Title: Tridecylic acid

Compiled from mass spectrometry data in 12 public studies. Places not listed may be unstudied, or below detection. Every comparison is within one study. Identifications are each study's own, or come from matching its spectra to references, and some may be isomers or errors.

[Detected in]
- head (Drosophila melanogaster) [1 study]
- cultured cells (Eggerthella lenta) [1 study]
- cultured cells (Fusobacterium nucleatum) [1 study]
- jejunum lumen (Homo sapiens) [1 study]
- intestinal lumen (Homo sapiens) [1 study]
- stool (Homo sapiens) [1 study]
- blood plasma (Homo sapiens) [1 study]
- blood serum (Homo sapiens) [1 study]
- heart (Mus musculus) [1 study]
- feces (Mus musculus) [1 study]
- colon (Mus musculus) [1 study]
- cultured cells (Porphyromonas gingivalis) [1 study]
- feces (microbial community with Homo sapiens) [1 study]
- stool culture (microbial community) [1 study]

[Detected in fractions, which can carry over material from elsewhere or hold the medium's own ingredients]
- frontal cortex, extracellular vesicles (Homo sapiens) [1 study]

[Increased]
- 48 h vs 6 h of growth in Mega medium [anaerobic liquid cultures of Fusobacterium nucleatum (cells and medium)]: 1.7-fold (n=3)